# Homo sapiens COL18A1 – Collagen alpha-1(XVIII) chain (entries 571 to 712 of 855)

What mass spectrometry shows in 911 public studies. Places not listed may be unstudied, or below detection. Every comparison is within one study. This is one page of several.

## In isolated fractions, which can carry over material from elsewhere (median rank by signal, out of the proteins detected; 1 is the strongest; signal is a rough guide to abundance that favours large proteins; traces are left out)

- iPSC-derived astrocytes, extracellular vesicles (Homo sapiens with JC polyomavirus) | no. 860 of 3600 (1 study)
- A549 cells, late endosomes (Homo sapiens with Influenza A virus) | no. 1300 of 7200 (1 study)
- fibroblasts, organelles | no. 1300 of 6700 (1 study)
- iPSC-derived astrocytes, extracellular vesicles | no. 980 of 3600 (1 study)
- pancreatic cancer cell lines, cell surface | no. 1000 of 3600 (1 study)
- fibroblasts, organelles (Homo sapiens with Murine respirovirus) | no. 1400 of 6700 (1 study)
- angular gyrus, Sarkosyl-soluble fraction | no. 1100 of 4000 (1 study)
- foreskin fibroblasts, cytoplasm | no. 1400 of 5900 (1 study)
- IMR-90 cells, insoluble fraction | no. 1700 of 7300 (1 study)
- fibroblasts, nucleus | no. 1800 of 6600 (1 study)
- A549 cells, early endosomes (Homo sapiens with Influenza A virus) | no. 1900 of 7400 (1 study)
- LS1034 cells, culture medium | no. 1700 of 5700 (1 study)
- fibroblasts, nucleus (Homo sapiens with Murine respirovirus) | no. 1900 of 6600 (1 study)
- angular gyrus, sarkosyl-insoluble fraction | no. 2200 of 7500 (1 study)

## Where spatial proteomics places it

- endoplasmic reticulum (UniProt gives secreted and extracellular space) | MRC-5 cells, HEK293 cells, CFBE41o- cells, A549 cells

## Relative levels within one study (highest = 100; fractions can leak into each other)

- biliary tract cancer cell lines 100, endometrium cancer cell lines 30, central nervous system cancer cell lines 25, soft tissue cancer cell lines 25, down to large intestine cancer cell lines 4
- CAL-51 cells 100, MDA-MB-157 cells 92, MCF7 cells 47, HCC1143 cells 46, down to T47D cells 19
- BT-549 cells 100, HCC2157 cells 47, HCC1599 cells 45, HCC1937 cells 41, down to MDA-MB-453 cells 26
- hepatocytes 100, hepatic stellate cells 84, liver sinusoidal endothelial cells 29, Kupffer cells 11
- induced pluripotent stem cells 100, RKO cells 12, HT-29 cells 12
- embryoid bodies 100, embryonic stem cells 53, foreskin fibroblasts 33
- HEL92.1.7 cells 100, SET-2 cells 76, PL-21 cells 40, MM1 cells 12, down to THP-1 cells 5
- KOPN-8 cells 100, KARPAS-45 cells 43, HAL-01 cells 41, TALL-104 cells 39, down to ALL-PO cells 7
- KYSE-270 cells 100, SU.86.86 cells 95, COR-L24 cells 3
- fractions of trophectoderm stem cells: extracellular vesicles 100, nanovesicles 47, whole 15
- white adipose tissue 100, stromal vascular fraction 6, adipocytes 3
- SNU-182 cells 100, HLE cells 89, HuH-6 cells 70, Hep3B cells 63, down to HuH-1 cells 1
- PANC-1 cells 100, MIA PaCa-2 cells 89, SW1990 cells 19, AsPC-1 cells 9, down to HPAC cells 4
- SNU-182 cells 100, HLE cells 89, Huh-6 cells 70, Hep3B cells 63, down to HuH-1 cells 1
- NCI-H1437 cells culture medium 100, NCI-H1975 cells culture medium 81, NCI-H23 cells culture medium 8
- astrocytes 100, GIN8 cells 28, GIN31 cells 10, GIN28 cells 5
- astrocytes membranes 100, GIN8 cells membranes 36, GIN31 cells membranes 17
- KURAMOCHI cells 100, SK-OV-3 cells 94, IGROV1 cells 78, NIH:OVCAR-3 cells 73, down to CaOV3 cells 24
- gastric tumor stroma 100, gastric tumor tissue immune cells 18, gastric tumor tissue 9
- K562 cells 100, MOLM-16 cells 75
- fractions of HEK293T cells: REEP5-positive ER membrane vesicles 100, microsomes 19, whole 10
- fractions of HEK293T cells: SEC61b-positive ER membrane vesicles 100, whole 32, microsomes 30
- fractions of aorta: whole extract 100, anion exchange late peak 66, anion exchange early peak 50
- fractions of aorta: heparin cation exchange peak 100, anion exchange late peak 10, whole extract 10
- fractions of MDA-MB-231 cells: large extracellular vesicles 100, small extracellular vesicles 49, motile vesicles 1, blebbisomes 1

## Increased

- human A549 lung carcinoma cells; cisplatin vs dimethylformamide vehicle: 1.5x (n=5)
- human A549 lung carcinoma cells; PRDX6 knockdown vs control siRNA, both with 4 Gy ionizing radiation: 1.9x (n=3)
- human ASC/TERT1 adipose-derived mesenchymal stem cells carrying an empty vector; osteogenic induction for 14 days vs growth medium (day 0), mock control cells: 2.3x (n=3)
- blood plasma of adult humans depleted of 14 abundant proteins; dilated cardiomyopathy vs healthy controls: 1.6x (n=25)
- primary human brain microvascular endothelial cells expanded in culture; 100 µM paraquat (24 h) vs untreated: 1.9x (n=3)
- human C3A hepatocellular carcinoma cells; 3D culture vs 2D culture: 2.7x (n=3)
- colorectal carcinoma tissue vs colorectal adenoma tissue; colorectal cancer vs adenoma: 1.7x (n=30)
- extracellular matrix purified from cultured human dermal fibroblasts with inducible shRNA, treated with sorbitol; doxycycline-induced anti-PRSS35 shRNA vs anti-PRSS35 shRNA without doxycycline (DMSO): 2.5x (n=3)
- embryoid bodies differentiated from human H9 embryonic stem cells vs human H9 embryonic stem cells; embryoid body differentiation vs undifferentiated stem cells: 1.9x (n=3)
- esophageal biopsies from humans; Barrett's esophagus vs normal esophagus: 5.7x (n=5)
- human EW-1 Ewing sarcoma cells with doxycycline-inducible EWSR1-FLI1 shRNA; doxycycline-induced EWSR1-FLI1 knockdown vs untreated: 1.6x (n=3)
- human EW-22 Ewing sarcoma cells with doxycycline-inducible EWSR1-FLI1 shRNA; doxycycline-induced EWSR1-FLI1 knockdown vs untreated: 2x (n=3)
- conditioned medium of patient-derived human glioblastoma cell lines MGG4, MGG6 and MGG8; differentiated glioma cells vs glioma stem-like cells: 26x (n=3)
- human Hap1 cells; chloroquine vs untreated: 2.3x (n=2)
- human HCC827 lung adenocarcinoma cells; gefitinib-resistant HCC827/GR vs parental HCC827: 4.1x (n=3)
- human HCCLM3 hepatocellular carcinoma cells; TGFB1 (10 ng/mL, 48 h) vs untreated: 2x (n=3)
- left ventricular myocardium of adult women; non-peripartum cardiomyopathy vs healthy donors: 1.4x (n=4)
- human HEK293T cells; cPDS vs untreated: 4.4x (n=5)
- human induced pluripotent stem cells undergoing hepatogenic differentiation; day 12 of hepatogenic differentiation vs day 0 undifferentiated: 12x (n=4)
- human induced pluripotent stem cells undergoing hepatogenic differentiation; day 12 of HC3X differentiation vs day 0 undifferentiated: 8.4x (n=4)
- human induced pluripotent stem cells undergoing hepatogenic differentiation; day 20 of HC3X differentiation vs day 0 undifferentiated: 7x (n=4)
- human HepG2 cells; DFX (iron chelator) treatment vs untreated: 1.6x (n=3)
- human HT-1080 fibrosarcoma cells; RSL3 vs vehicle (DMSO): 1.4x (n=3)
- human HT29 colorectal cancer cells; PHD2 and GSTP1 double knockout vs control: 2x (n=3)
- human HT-29 colorectal adenocarcinoma cells; 25 µM mitragynine (24 h) vs DMSO vehicle: 2.1x (n=5)
- human HT-29 colorectal adenocarcinoma cells; 50 µM mitragynine (24 h) vs DMSO vehicle: 2.8x (n=5)
- human HUVEC-CS endothelial cells cultured in SILAC medium; hypoxia (24 h) vs normoxia, both vehicle control: 5.4x (n=3)
- ileal biopsies from patients with Crohn's disease; ulcer edge vs paired non-involved tissue: 1.6x (n=8)
- NP-40-insoluble fraction of human IMR90 lung fibroblasts; replicative senescent vs proliferative: 2.1x (n=4)
- NP-40-insoluble fraction of human IMR90 lung fibroblasts; replicative senescent vs proliferative, both ATP-supplemented: 2.3x (n=4)
- NP-40-soluble fraction of human IMR90 lung fibroblasts; replicative senescent vs proliferative: 1.7x (n=4)
- NP-40-soluble fraction of human IMR90 lung fibroblasts; replicative senescent vs proliferative, both ATP-supplemented: 1.6x (n=4)
- total lysate of human IMR90 lung fibroblasts; replicative senescent vs proliferative: 2.1x (n=4)
- human IMR90 lung fibroblasts; replicative senescent vs proliferative cells: 2.3x (n=4)
- human IMR90 lung fibroblasts; replicative senescence vs proliferative cells: 1.5x (n=4)
- human IMR90 lung fibroblasts; replicative senescence vs proliferative: 1.6x (n=4)
- human IMR90 lung fibroblasts; replicative senescence vs proliferative, both treated with 8 uM Bortezomib for 4 h: 1.5x (n=4)
- induced hepatocytes differentiated from human iPSCs in culture vs human induced pluripotent stem cells; induced hepatocytes vs iPSCs, both control: 16x (n=5)
- day-12 induced neurons derived from human H9 embryonic stem cells; FAM134A/C double knockout vs wild type: 1.5x (n=3)
- day-12 induced neurons derived from human H9 embryonic stem cells; FAM134A/B/C triple knockout vs wild type: 1.5x (n=3)
- day-12 induced neurons derived from human H9 embryonic stem cells; FAM134A/B/C and TEX264 quadruple knockout vs wild type: 1.5x (n=3)
- day-12 induced neurons derived from human H9 embryonic stem cells; FAM134A/B/C, TEX264 and CCPG1 quintuple knockout vs wild type: 1.8x (n=3)
- human induced pluripotent stem cells 201B7 vs human dermal fibroblasts HDF1388 in culture; iPSC 201B7 vs parental dermal fibroblasts: 2.6x (n=3)
- human iPSC-derived cardiomyocytes; day 60 vs day 5 of maturation, wild type: 21x (n=3)
- human iPSC-derived cardiomyocytes; day 60 vs day 5 of maturation, cTnC D65A mutant: 15x (n=3)
- human Ff-I01 iPSCs differentiated into hepatocyte-like cells in 2D culture; day 4 of differentiation vs day 0 iPSCs: 2x (n=2)
- human Ff-I01 iPSCs differentiated into hepatocyte-like cells in 2D culture; day 7 of differentiation vs day 0 iPSCs: 1.9x (n=3)
- human Ff-I01 iPSCs differentiated into hepatocyte-like cells in 2D culture; day 9 of differentiation vs day 0 iPSCs: 5.8x (n=3)
- human Ff-I01 iPSCs differentiated into hepatocyte-like cells in 2D culture; day 11 of differentiation vs day 0 iPSCs: 15x (n=3); this study has 3 more such comparisons
- human K562 chronic myeloid leukemia cells and their imatinib-resistant derivative ImR; imatinib-resistant ImR vs parental K562, both drug-free: 2x (n=4)
- formalin-fixed paraffin-embedded kidney transplant biopsies from patients; polyomavirus BK nephropathy vs stable graft function control: 2.4x (n=5, technical repeats)
- immortalized human KM155C25 skeletal muscle satellite cells; differentiation day 2 (48 h) vs proliferating myoblasts (day -1): 1.3x (n=3)
- immortalized human KM155C25 skeletal muscle satellite cells; differentiation day 3 (72 h) vs proliferating myoblasts (day -1): 1.8x (n=3)
- immortalized human KM155C25 skeletal muscle satellite cells; differentiation day 4 (96 h) vs proliferating myoblasts (day -1): 2.1x (n=3)
- liver tissue from patients with hepatocellular carcinoma; hepatocellular carcinoma tumor vs adjacent non-tumor tissue: 1.5x (n=124)
- liver tissue of hepatocellular carcinoma patients; hepatocellular carcinoma tumor vs matched adjacent non-tumor tissue: 1.9x (n=8)
- RIPA-soluble protein fraction of human liver tissue; severe alcohol-related hepatitis vs healthy liver: 3.2x (n=11)
- RIPA-soluble protein fraction of human liver tissue; alcohol-related cirrhosis vs healthy liver: 2.4x (n=11)
- human LNCaP cells; compound T (48 h) vs DMSO: 1.7x (n=3)
- human LX-2 hepatic stellate cell line lysates; TGF-β1 vs untreated: 1.9x (n=6)
- human MDA-MB-231 breast cancer cells; palbociclib (7 days) vs DMSO, in serum-containing medium: 2x (n=2)
- human MDA-MB-231 breast cancer cells; palbociclib (7 days) vs DMSO, serum-free medium for the last 24 h: 1.7x (n=3)
- human OV231 ovarian cancer cells; wheldone (1 µM, 24 h) vs DMSO: 1.6x (n=3)
- human pancreatic ductal adenocarcinoma cells; sotorasib (3 days) vs DMSO: 1.8x (n=3)
- human pancreatic ductal adenocarcinoma cells; sotorasib (5 days) vs DMSO: 1.8x (n=3)
- human PC3 prostate cancer cells vs human RWPE-1 benign prostate epithelial cells; PC3 prostate cancer cells vs benign RWPE-1 cells, both in MEM: quantified only in PC3 (n=3)
- conditioned medium of placenta-derived mesenchymal stromal cells from human donors; IL-1β priming vs unprimed: 1.6x (n=3)
- human RD embryonal rhabdomyosarcoma cells; STAU1 knockdown vs control: 3.3x (n=3)
- human ReNcell neural stem cells differentiated into neurons; day 3 vs day 0 of neuronal induction, 2D culture: 1.8x (n=2)
- human ReNcell neural stem cells differentiated into neurons; day 8 vs day 0 of neuronal induction, 2D culture: 1.8x (n=2)
- human ReNcell neural stem cells differentiated into neurons; day 18 vs day 0 of neuronal induction, 2D culture: 3x (n=2)
- human ReNcell neural stem cells differentiated into neurons; day 3 vs day 0 of neuronal induction, 3D culture: 2.6x (n=2); this study has 2 more such comparisons
- primary human retinal endothelial cells; miR-143 mimic vs scrambled control miRNA: 1.5x (n=4)
- right ventricular myocardium of human hearts; HFrEF with right ventricular dysfunction vs non-failing donor hearts: 1.8x (n=10)
- human SH-SY5Y neuroblastoma cells; FT671 vs DMSO, undifferentiated: quantified only in Undiff FT671 (n=3)
- human pluripotent stem cells differentiating into cerebral organoids; 4 days vs 0 min of differentiation: 1.7x (n=4)
- human pluripotent stem cells differentiating into cerebral organoids; 8 days vs 0 min of differentiation: 1.5x (n=4)
- formalin-fixed paraffin-embedded testis biopsies from men with azoospermia; Sertoli cell only syndrome vs obstructive azoospermia with normal spermatogenesis: 2.7x (n=9)
- urine of adult people; CKD stage 5 vs healthy controls: 14x (n=6)
- urine of adult people; CKD stage 5 vs CKD stage 1: 13x (n=9)

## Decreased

- human A549 cells; influenza A virus infection (18 h) vs mock: 2.2x (n=3)
- human A549-ACE2 cells; SARS-CoV-2 infection (24 h) vs uninfected: 1.9x (n=2)
- human acute myeloid leukaemia cells; TGS1 knockdown vs control shRNA: 1.8x (n=3)
- low molecular weight protein fraction of human serum; gastric carcinoma after surgery vs healthy controls: 2x (n=13)
- concentrated conditioned medium of human bone marrow-derived multipotent stromal cells cultured in serum-free medium; CHIR99021 plus IFN-gamma vs untreated: 1.5x (n=4)
- extracellular vesicles released by primary human brain microvascular endothelial cells grown in culture; 50 µM morphine (24 h) vs untreated: 1.6x (n=3)
- brain organoids derived from human induced pluripotent stem cells; prototypic OROV BeAn infection vs mock: 5.4x (n=3)
- brain organoids derived from human induced pluripotent stem cells; novel reassortant OROV infection vs mock: 4.7x (n=3)
- surgically resected breast tissue from patients with triple-negative breast cancer; triple-negative breast tumor vs matched adjacent non-tumor tissue: 3.6x (n=9)
- human Calu-3 cells; SARS-CoV-2 infection (24 h) vs mock: 1.6x (n=3)
- engineered cardiac microtissues from human embryonic stem cell-derived cardiomyocytes and fibroblasts; hESC-macrophage engraftment vs no macrophages, day 14: 2.4x (n=9)
- human carotid artery tissue; complicated lesion vs atheromatous plaque: quantified only in Atheroma (n=5)
- human cerebral organoids derived from stem cells; day 70 vs day 0 of differentiation: 1.5x (n=4)
- cerebrospinal fluid from human patients; subarachnoid hemorrhage vs control: 1.5x (n=4)
- colon tissue of patients with metastatic colorectal cancer; primary colorectal carcinoma vs normal adjacent mucosa: 2.4x (n=4)
- differentiated epithelial cells of human colon organoids grown in vitro vs stem cells of human colon organoids grown in vitro; differentiated cells vs stem cells: 5.9x (n=3)
- primary human coronary artery endothelial cells cultured for 7 days; 1% O2 vs 20% O2 for 7 days: 3.6x (n=5)
- 10-week cortical organoids differentiated from human induced pluripotent stem cells vs human induced pluripotent stem cells (UCLiOO017-A-1 line); cortical organoids (IDMA medium) vs undifferentiated iPSCs: quantified only in iPSC (n=3)
- secreted proteins in conditioned medium of cultured human cells; STM METTL3 inhibitor vs DMSO: 2.7x (n=4)
- human dermal fibroblasts; DTT vs no DTT, both with PDGF: 1.9x (n=3)
- human neural stem cells differentiated in culture for 14 days vs human neural stem cells in culture; 14 days of differentiation (PBS) vs undifferentiated: 1.6x (n=3)
- adipocytes differentiated in culture from stromal vascular fraction cells of human subcutaneous adipose tissue; rosiglitazone vs solvent control: 3.2x (n=7)